## Snrnp35 – U11/U12 small nuclear ribonucleoprotein 35 kDa protein in Mus musculus

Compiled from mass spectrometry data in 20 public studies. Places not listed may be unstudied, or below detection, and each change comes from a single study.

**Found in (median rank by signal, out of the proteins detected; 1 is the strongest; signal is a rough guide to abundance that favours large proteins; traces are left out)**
• LM3 cells: rank 2300 of 5800 (1 study)
• LLC cells: rank 2200 of 5500 (1 study)
• B cells: rank 2500 of 5500 (2 studies, 280 to 4700)
• Th17 cells: rank 2700 of 6000 (1 study)
• B16 cells: rank 2600 of 5600 (1 study)
• spinal cord stem cell cultures: rank 2800 of 4900 (1 study)
• embryonic stem cells: rank 3400 of 6700 (2 studies, 2700 to 4100)
• hematopoietic progenitor cells: rank 3500 of 6600 (1 study)
• liver: rank 3600 of 6300 (4 studies, 2800 to 7200)
• lymph node T cells: rank 4000 of 7000 (1 study)
• kidney: rank 6900 of 11000 (1 study)

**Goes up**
• CD3/CD28 activation for 24 h vs non-stimulated, empty vector — primary CD4+ T cells from mice transduced with an empty vector — 1.8x (n=4)
• CD3/CD28 activation for 48 h vs non-stimulated, empty vector — primary CD4+ T cells from mice transduced with an empty vector — 2.3x (n=4)
• retinoic acid (36 h) vs untreated — in vitro cultured undifferentiated spermatogonia from mouse testis — 1.3x (n=3)

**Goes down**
• activated vs naive — primary B cells from mouse lymph nodes — 14x (n=3)
• anti-CD40 (40 h) vs naive — B cells purified from lymph nodes of adult C57BL/6 mice — quantified only in naive (n=3)
• anti-IgM (40 h) vs naive — B cells purified from lymph nodes of adult C57BL/6 mice — 3x (n=3)
• anti-IgM + anti-CD40 (40 h) vs naive — B cells purified from lymph nodes of adult C57BL/6 mice — 2.6x (n=3)
• CD3/CD28 stimulation for 48 h vs not stimulated, Foxk1 knockout — CD8+ T cells from wild-type mice — 2x (n=4)
• 24 h of epiblast-like cell induction vs untreated — mouse embryonic stem cells (E14TG2a) differentiated towards epiblast-like cells — 2x (n=4)
• 48 h of epiblast-like cell induction vs untreated — mouse embryonic stem cells (E14TG2a) differentiated towards epiblast-like cells — 2.4x (n=4)
• 72 h of epiblast-like cell induction vs untreated — mouse embryonic stem cells (E14TG2a) differentiated towards epiblast-like cells — 1.9x (n=4)
• Ctu1 knockout vs control, both with 50 nM rapamycin — mouse EPP2 pancreatic cancer cells with doxycycline-induced Cas9 — 2.6x (n=5)
• Elp3 knockout vs control, both with 50 nM rapamycin — mouse EPP2 pancreatic cancer cells with doxycycline-induced Cas9 — 2.3x (n=5)
• 50 nM rapamycin (40 h) vs DMSO in Ctu1 knockout cells — mouse EPP2 pancreatic cancer cells with doxycycline-induced Cas9 — 2.2x (n=5)
• 50 nM rapamycin (40 h) vs DMSO in Elp3 knockout cells — mouse EPP2 pancreatic cancer cells with doxycycline-induced Cas9 — 2x (n=5)
• old (24 months) vs young (3 months) — whole lung of C57BL/6 mice — quantified only in young (n=4)